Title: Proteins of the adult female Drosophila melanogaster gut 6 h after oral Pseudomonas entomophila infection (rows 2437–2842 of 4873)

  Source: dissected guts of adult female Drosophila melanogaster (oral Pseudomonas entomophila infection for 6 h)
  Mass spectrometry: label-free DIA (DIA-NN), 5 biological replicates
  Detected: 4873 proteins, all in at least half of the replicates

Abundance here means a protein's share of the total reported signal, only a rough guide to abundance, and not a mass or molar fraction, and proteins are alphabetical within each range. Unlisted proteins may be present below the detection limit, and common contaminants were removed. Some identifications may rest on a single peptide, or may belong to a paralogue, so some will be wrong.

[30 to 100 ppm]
Acetyl-coenzyme A carboxylase carboxyl transferase subunit alpha (accA) from Pseudomonas entomophila; Isocitrate dehydrogenase kinase/phosphatase (aceK) from Pseudomonas entomophila; Protein argonaute-2 (AGO2); Alanine--glyoxylate aminotransferase (Agxt); RAC serine/threonine-protein kinase (Akt); Alanine--tRNA ligase (alaS) from Pseudomonas entomophila; Apoptosis-linked gene-2 (Alg-2); GDP-Man:Man(3)GlcNAc(2)-PP-Dol alpha-1,2-mannosyltransferase (Alg11); UDP-N-acetylglucosamine--dolichyl-phosphate N-acetylglucosaminephosphotransferase (Alg7); Alpha-1,2-mannosyltransferase Alg9 (Alg9); Alkaline phosphatase (Alp10); Alkaline phosphatase (Alp5); Alkaline phosphatase (Alp9); Alpha-Esterase-1 (alpha-Est1).
Alpha-methylacyl-CoA racemase, isoform A (Amacr); NADH dehydrogenase [ubiquinone] flavoprotein 3, mitochondrial (anon-EST:Posey214); RH14937p (anon-WO0118547.264); LD21662p (anon-WO0172774.118); UBX domain-containing protein 4 (anon-WO0172774.24); Acidic leucine-rich nuclear phosphoprotein 32 family member A (Anp32a); FI19917p1 (Ar7); Arginine--tRNA ligase (argS) from Pseudomonas entomophila; Endoribonuclease Arlr (Arlr); Protein quiver (atilla); Brahma-associated protein of 60 kDa (Bap60); Protein bark beetle (bark); Uncharacterized protein, isoform A (BcDNA.GH02384); BcDNA.LD23634 (BcDNA.LD23634).
RNA helicase (BcDNA:HL07910); LP07417p (BcDNA:LP07417); Galectin (BcDNA:RE20991); Trafficking protein particle complex subunit (Bet5); Beta-Mannosidase, isoform A (beta-Man); Protein bicaudal D (BicD); GEO11132p1 (BP1079); Stress-activated protein kinase JNK (bsk); Chromatin assembly factor 1 p55 subunit (Caf1-55); Cystathionine beta-synthase (Cbs); Ced-12 (Ced-12); FAM172 family protein homolog CG10038 (CG10038); Thioredoxin-related transmembrane protein 2 homolog (CG11007); Protein zer-1 homolog (CG12084).
Uncharacterized protein, isoform C (CG1295); RE70333p (cg1316); Protein DOP1 homolog (CG15099); Uncharacterized protein, isoform G (CG5741); Protein HGH1 homolog (CG6073); Putative ferric-chelate reductase 1 homolog (CG8399); Charged multivesicular body protein 2b (CHMP2B); Chitinase 4 (Cht4); Casein kinase II subunit beta (CkIIbeta); Transcription factor Clamp (Clamp); 7-methylguanosine phosphate-specific 5'-nucleotidase (cN-IIIB); Canoe, isoform E (cno); 5-demethoxyubiquinone hydroxylase, mitochondrial (Coq7); Growth arrest and DNA damage-inducible proteins-interacting protein 1 (CRIF).
Collapsin response mediator protein (CRMP); COP9 signalosome complex subunit 7 (CSN7); Cullin 3, isoform F (Cul3); Crossveinless d (cv-d); Cytoplasmic FMR1-interacting protein (Cyfip); Probable cytochrome P450 12b2, mitochondrial (Cyp12b2); Probable cytochrome P450 313a4 (Cyp313a4); Probable cytochrome P450 6a18 (Cyp6a18); Cystatin-like protein (Cys); D-alanine--D-alanine ligase (ddl) from Pseudomonas entomophila; Derlin-1 (Der-1); Dystroglycan 1 (Dg); Dorsal-related immunity factor Dif (Dif); Ascorbate ferrireductase (transmembrane) (Dmel\CG10337).
Palmitoyltransferase (Dmel\CG10344); GH11066p (Dmel\CG10560); RE19263p (Dmel\CG11396); Sugar phosphate phosphatase (Dmel\CG11474); GH08893p (Dmel\CG11790); Proteasome assembly chaperone 2 (Dmel\CG12321); LD01937p (Dmel\CG12567); Solute carrier family 66 member 3 (Dmel\CG1265); RE38102p (Dmel\CG12974); U3 small nucleolar ribonucleoprotein protein MPP10 (Dmel\CG13097); Protein DPCD (Dmel\CG13901); Coiled-coil domain-containing protein 86 (Dmel\CG14210); NRF domain-containing protein (Dmel\CG14219); AT11648p (Dmel\CG14354).
Peptidylprolyl isomerase (Dmel\CG14715); Uncharacterized protein, isoform A (Dmel\CG15611); Uncharacterized protein, isoform A (Dmel\CG15674); Purple acid phosphatase (Dmel\CG1637); FI07217p (Dmel\CG16787); RH48101p (Dmel\CG17121); Peptidyl-prolyl cis-trans isomerase (Dmel\CG17266); GH01208p (Dmel\CG17292); RE41154p1 (Dmel\CG17508); GH17801p (Dmel\CG17660); Uncharacterized protein, isoform D (Dmel\CG18304); Gamma-glutamylcyclotransferase (Dmel\CG2540); RE43153p (Dmel\CG3097); MIP05539p (Dmel\CG31195).
Immediate early response 3-interacting protein 1 (Dmel\CG32069); FI04421p (Dmel\CG3246); Uncharacterized protein, isoform C (Dmel\CG33181); Oxysterol-binding protein (Dmel\CG3860); Uncharacterized protein (Dmel\CG3984); Peptidase S1 domain-containing protein (Dmel\CG4053); Ubiquinol-cytochrome-c reductase complex assembly factor 2 (Dmel\CG46459); RE10231p (Dmel\CG4658); Protein phosphatase methylesterase 1 (Dmel\CG5068); GH04238p (Dmel\CG5597); IP11341p (Dmel\CG5611); RE28271p (Dmel\CG5726); HL01515p (Dmel\CG5973); FI23918p1 (Dmel\CG6834).
Chitin-binding type-2 domain-containing protein (Dmel\CG7298); IP16073p (Dmel\CG7882); NAD kinase 2, mitochondrial (Dmel\CG8080); Glycerol kinase (Dmel\CG8298); Cytidine deaminase (Dmel\CG8353); Mitochondrial-processing peptidase subunit alpha (Dmel\CG8728); RH17287p (Dmel\CG9360); Uncharacterized protein, isoform A (Dmel\CG9555); Coiled-coil domain-containing protein 43 (Dmel\CG9586); tRNA (adenine(58)-N(1))-methyltransferase non-catalytic subunit TRM6 (Dmel\CG9596); LP19554p (Dmel\CG9864); P3 protein (Dmel\CG9903); Chaperone protein DnaJ (dnaJ) from Pseudomonas entomophila; Aquaporin (Drip).
Ethanolamine kinase (eas); F-box-like/WD repeat-containing protein ebi (ebi); Endoplasmic reticulum GDP-fucose transporter (Efr); Thioredoxin domain-containing protein 17 (EG:140G11.5); Protein KTI12 homolog (EG:39E1.2); ER membrane protein complex subunit 4 (EMC4); Coatomer subunit epsilon (epsilonCOP); Maternal protein exuperantia (exu); Fat-body protein 1 (Fbp1); Serine/threonine-protein phosphatase beta isoform (flw); Fiery mountain, isoform D (fmt); cGMP-dependent protein kinase, isozyme 2 forms cD4/T1/T3A/T3B (for); Homeotic protein female sterile (fs(1)h); G protein alpha i subunit (Galphai).
Gamma-soluble NSF attachment protein (gammaSnap1); Aspartyl/glutamyl-tRNA(Asn/Gln) amidotransferase subunit B (gatB) from Pseudomonas entomophila; GRIP and coiled-coil domain containing 88 kDa (GCC88); Mannosyl-oligosaccharide glucosidase (GCS1); Enhancer of mRNA-decapping protein 4 homolog (Ge-1); Golgi complex-localized glycoprotein 1, isoform B (Glg1); Glutamate--tRNA ligase (gltX) from Pseudomonas entomophila; Glia maturation factor (GMF); Golgi pH regulator (GPHR); Glutathione S transferase O2, isoform A (GstO2); GIGYF family protein Gyf (Gyf); Glycogenin, isoform E (Gyg); FMN hydroxy acid dehydrogenase domain-containing protein (Hao); Histone deacetylase 6, isoform G (HDAC6).
Membrane-associated protein Hem (Hem); HECT and RLD domain containing E3 ubiquitin ligase 4, isoform C (Herc4); Palmitoyltransferase Hip14 (Hip14); Hemolectin, isoform A (Hml); Protein hook (hook); Protein held out wings (how); HMG-coA reductase degradation 3, isoform A (Hrd3); E3 ubiquitin-protein ligase hyd (hyd); Insulator binding factor 1, isoform A (Ibf1); Icarus, isoform A (ics); Integration host factor subunit alpha (ihfA) from Pseudomonas entomophila; Isoleucine--tRNA ligase (ileS) from Pseudomonas entomophila; Juvenile hormone binding protein 7 (Jhbp7); Importin subunit alpha (Kap-alpha1).
Kinesin-like protein Klp10A (Klp10A); Protein BUD31 homolog (l(1)10Bb); RNA cytidine acetyltransferase (l(1)G0020); IP20706p (l(2)SH0542); Hydroxymethylbilane synthase (l(3)02640); Elongation factor 4 (lepA) from Pseudomonas entomophila; Leucine--tRNA ligase (LeuRS-m); Lysophosphatidylcholine acyltransferase (LPCAT); Ankyrin repeat and KH domain-containing protein mask (mask); Nuclear pore complex protein Nup88 (mbo); Malignant T-cell-amplified sequence 1 homolog (MCTS1); Probable Golgi SNAP receptor complex member 2 (Membrin); Mitoferrin (mfrn); Putative inorganic phosphate cotransporter (MFS14).
Major facilitator superfamily transporter 16, isoform B (MFS16); Chromodomain-helicase-DNA-binding protein Mi-2 homolog (Mi-2); Cell division topological specificity factor (minE) from Pseudomonas entomophila; LD07342p (mip130); Multiple inositol polyphosphate phosphatase 1 (Mipp2); Mitochondrial Rho GTPase (Miro); Dual specificity protein phosphatase (MKP-like); Myosin-2 essential light chain (Mlc-c); Vacuolar fusion protein MON1 homolog (Mon1); Protein MON2 homolog (mon2); Large ribosomal subunit protein uL11m (mRpL11); Mitochondrial ribosomal protein L38 (mRpL38); Large ribosomal subunit protein mL39 (mRpL39); Large ribosomal subunit protein mL41 (mRpL41).
39S ribosomal protein L46, mitochondrial (mRpL46); Large ribosomal subunit protein mL55 (mRpL55); Mitochondrial ribosomal protein S11 (mRpS11); Mitochondrial ribosomal protein S21, isoform A (mRpS21); Mitochondrial ribosomal protein S23 (mRpS23); FI07234p (mRpS28); GH05406p (mRpS30); Small ribosomal subunit protein bS6m (mRpS6); Peptide methionine sulfoxide reductase MsrA (msrA) from Pseudomonas entomophila; ATP synthase protein 8 (mt:ATPase8); Cytochrome c oxidase subunit 3 (mt:CoIII); Phosphatidylinositol-3,5-bisphosphate 3-phosphatase (mtm); LD33138p (Mtx2); Mushroom-body expressed, isoform K (mub).
Acylglycerol kinase, mitochondrial (Mulk); UDP-N-acetylmuramate--L-alanine ligase (murC) from Pseudomonas entomophila; LD46604p (MYPT-75D); Sodium-dependent nutrient amino acid transporter 1 (NAAT1); NAD kinase (nadK) from Pseudomonas entomophila; Na[+]-dependent inorganic phosphate cotransporter, isoform A (NaPi-T); Pre-mRNA-splicing factor CWC22 homolog (ncm); NADH dehydrogenase [ubiquinone] 1 beta subcomplex subunit 8, mitochondrial (ND-ASHI); FI02050p (ninaD); 60S ribosomal export protein NMD3 (Nmd3); Nicotinamide-nucleotide adenylyltransferase (Nmnat); NPC intracellular cholesterol transporter 1 homolog 1b (Npc1b); GEO09167p1 (Nph); FI23714p1 (Nrd1).
Neuromusculin, isoform E (nrm); NADH-quinone oxidoreductase subunit H (nuoH) from Pseudomonas entomophila; Nuclear pore complex protein Nup93-1 (Nup93-1); GTPase Obg (obg) from Pseudomonas entomophila; Glucans biosynthesis glucosyltransferase H (opgH) from Pseudomonas entomophila; Oligoribonuclease (orn) from Pseudomonas entomophila; ubiquitinyl hydrolase 1 (Otud6); Lysophospholipid acyltransferase 6 (oys); Putative mitogen-activated protein kinase 14C (p38c); NSFL1 cofactor p47 (p47); Serine/threonine-protein kinase Pak (Pak); Protein associated with topo II related-1, isoform A (Patr-1); Luciferin 4-monooxygenase (pdgy); Erythronate-4-phosphate dehydrogenase (pdxB) from Pseudomonas entomophila.
Peroxin-1 (Pex1); Peroxin 11c, isoform B (Pex11c); Peptidoglycan-recognition protein LB (PGRP-LB); LD33695p (pins); Retinol-binding protein pinta (pinta); Phosphatidylserine decarboxylase proenzyme, mitochondrial (Pisd); Zinc finger protein pita (pita); Polymerase (DNA-directed), delta interacting protein 2, isoform B (POLDIP2); GM14138p (PP2C); Phosphoenolpyruvate carboxylase (ppc) from Pseudomonas entomophila; Serine/threonine-protein phosphatase 6 catalytic subunit (PpV); 6-pyruvoyl tetrahydrobiopterin synthase (pr); Gamma-glutamyl phosphate reductase (proA) from Pseudomonas entomophila; Pre-mRNA-processing factor 39 (Prp39).
Pre-mRNA-processing factor 6 (Prp6); P-element somatic inhibitor, isoform C (Psi); Phagocyte signaling-impaired protein (psidin); Tyrosine-protein phosphatase non-receptor type 61F (Ptp61F); RE04047p (Q9VXA9); Quaking related 58E-2, isoform A (qkr58E-2); Ran-binding protein 16 (Ranbp16); LD02979p (RanBP3); Raptor, isoform B (raptor); Ribosome-binding factor A (rbfA) from Pseudomonas entomophila; Protein MAK16 homolog (Rbm13); Protein RecA (recA) from Pseudomonas entomophila; Replication factor C subunit 2 (RfC4); Regeneration, isoform B (rgn).
Receptor mediated endocytosis 8, isoform A (Rme-8); LD23870p (RnpS1); RING-box protein 1A (Roc1a); Relative of woc, isoform C (row); FI04408p (Rox8); DNA-directed RNA polymerase I subunit RPA1 (RpI1); IP16805p (RpL7-like); AT06668p (Rpt4R); RNA polymerase-associated protein Rtf1 (Rtf1); S-adenosylmethionine synthase (Sams); Exocyst complex component 2 (Sec5); CG7484 protein (Sep15); Protein SET (Set); Splicing factor 3A subunit 1 (Sf3a1).
LD24721p (Sgt); NADH dehydrogenase (ubiquinone) complex I, assembly factor 6 homolog (sicily); E3 ubiquitin-protein ligase HRD1 (sip3); Structural maintenance of chromosomes protein (SMC3); Spermine synthase, isoform D (Sms); U1 small nuclear ribonucleoprotein 70 kDa (snRNP-U1-70K); Spermidine synthase, isoform A (SpdS); Serpin 42Dc, isoform A (Spn42Dc); Jak pathway signal transduction adaptor molecule (Stam); RING-type E3 ubiquitin transferase (STUB1); Surfeit locus protein 6 homolog (Surf6); Uncharacterized protein, isoform A (Svip); EF-hand domain-containing protein D2 homolog (Swip-1); Zinc finger protein swm (swm).
Syntaxin-5 (Syx5); Probable hydroxyacid-oxoacid transhydrogenase, mitochondrial (T3dh); IP13216p (tank); TBC1 domain family member 23 (TBC1D23); Transmembrane protein 70 homolog, mitochondrial (Tmem70); RE20510p (tmn); GEO13367p1 (Tom6); LD31235p (TORIP); Tetratricopeptide repeat protein 2 (Tpr2); Trafficking protein particle complex subunit (Trs23); Tumor suppressor protein 101 (TSG101); Tetratricopeptide repeat domain 7, isoform A (Ttc7); Protein phosphatase PP2A 55 kDa regulatory subunit (tws); Probable U2 small nuclear ribonucleoprotein A' (U2A).
Ubiquitin carboxyl-terminal hydrolase (Uch); Ubiquinol-cytochrome c reductase complex assembly factor 1 (Uqcc1); Uroporphyrinogen decarboxylase (Urod); Vesicle transport protein USE1 (Use1); Ubiquitin carboxyl-terminal hydrolase 47 (Usp47); Vesicle-associated membrane protein 7 (Vamp7); ATP-dependent RNA helicase vasa (vas/bel); Vacuolar protein sorting 20, isoform A (Vps20); Verprolin 1, isoform G (Vrp1); Membrane protein insertase YidC (yidC) from Pseudomonas entomophila.

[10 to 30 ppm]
Adenosine kinase (Adk2); Agmatine N-acetyltransferase (AgmNAT); Adenylate kinase 1 (Ak1); Alpha-Esterase-4 (alpha-Est4); SD04973p (anon-WO0118547.91); Activity-regulated cytoskeleton associated protein 2 (Arc2); Armadillo segment polarity protein (arm); Babos, isoform A (babos); Barrier-to-autointegration factor (baf); Elongation of very long chain fatty acids protein (BcDNA:GH22993); LEM domain-containing protein Bocksbeutel (bocks); Protein CASC3 (btz); Bub3, isoform A (Bub3); Calpain-B (CalpB); Neutral ceramidase (CDase); Cell division cycle 5, isoform A (Cdc5); Combgap, isoform L (cg); Ribosome biogenesis protein BRX1 homolog (CG11583); UPF0488 protein CG14286 (CG14286); Single-pass membrane and coiled-coil domain-containing protein 4 homolog (CG33169); Cytochrome c oxidase assembly factor 7 homolog (Coa7); Conserved oligomeric Golgi complex subunit 4 (Cog4); DnaJ homolog subfamily C member 5 homolog (Csp); Copper transport protein (Ctr1B); FXNA-like protease (Dmel\CG10073); GH04973p (Dmel\CG10194); LD41874p (Dmel\CG10237); U6 snRNA-associated Sm-like protein LSm2 (Dmel\CG10418); GH02722p (Dmel\CG12123); CG12909 protein (Dmel\CG12909).
GEO04055p1 (Dmel\CG15012); Metalloendopeptidase (Dmel\CG15255); Uncharacterized protein, isoform C (Dmel\CG18748); Guanine nucleotide-binding protein subunit alpha (Dmel\CG30054); Protein kinase domain-containing protein (Dmel\CG3277); GH25683p (Dmel\CG4239); Enoyl-CoA delta isomerase 1, mitochondrial (Dmel\CG4594); 116 kDa U5 small nuclear ribonucleoprotein component (Dmel\CG4849); Uncharacterized protein, isoform B (Dmel\CG5114); FI01450p (Dmel\CG5162); Protein FAM98B (Dmel\CG5913); RNA helicase (Dmel\CG7878); LD27406p (Dmel\CG8531); Uncharacterized protein, isoform C (Dmel\CG9706); 3',5'-cyclic-AMP phosphodiesterase, isoform I (dnc); Uncharacterized protein, isoform F (EG:BACH48C10.5); Fasciclin-3 (Fas3); FI04457p (GCC185); GILT-like protein 1 (GILT1); Mannose-1-phosphate guanylyltransferase regulatory subunit alpha (Gmppa); Golgin-245 (Golgin245); CD2 antigen cytoplasmic tail-binding protein 2 homolog (holn1); Inwardly rectifying potassium channel 1, isoform F (Irk1); Chromatin-remodeling complex ATPase chain Iswi (Iswi); Cytochrome c oxidase assembly protein COX20, mitochondrial (l(3)87Df); Lamin-B receptor (LBR); Major facilitator superfamily transporter 1 (MFS1); Mitochondrial translation initiation factor 3, isoform C (mIF3); Myopic (mop); Large ribosomal subunit protein uL18m (mRpL18).
Numb-associated kinase, isoform A (Nak); NADH dehydrogenase [ubiquinone] iron-sulfur protein 5 (ND-15); NADH dehydrogenase [ubiquinone] 1 alpha subcomplex assembly factor 4 (NdufAF4); Protein numb (numb); Choline-phosphate cytidylyltransferase (Pcyt1); 6-phosphofructo 2-kinase/fructose 2,6-bisphosphatase long form (Pfrx); 1-phosphatidylinositol 4-kinase (Pi4KIIIalpha); LD14127p (Polr1E); Amidophosphoribosyltransferase (Prat2); Pericardin (prc); Glutamate 5-kinase (proB) from Pseudomonas entomophila; Oxaloacetate decarboxylase (PSEEN4356) from Pseudomonas entomophila; Rho GTPase-activating protein 190 (RhoGAPp190); RNA-splicing ligase RtcB homolog (RtcB); Calcium-binding protein (Scp2); sphingosine kinase (Sk1); Neuropathy target esterase sws (sws); Syntaxin-18 (Syx18); Non-specific serine/threonine protein kinase (Tcs5); CD109 antigen (Tep2); General transcription factor IIF subunit 1 (TfIIFalpha); Indole-3-glycerol phosphate synthase (trpC) from Pseudomonas entomophila; FI23944p1 (Tsp42Eq); Splicing factor U2af 38 kDa subunit (U2af38); WD repeat-containing protein 48 homolog (Uaf1); Ubiquitin-conjugating enzyme E2 H (UbcE2H); UDP-glucuronate decarboxylase (Uxs); Serine/arginine-rich splicing factor x16 (x16).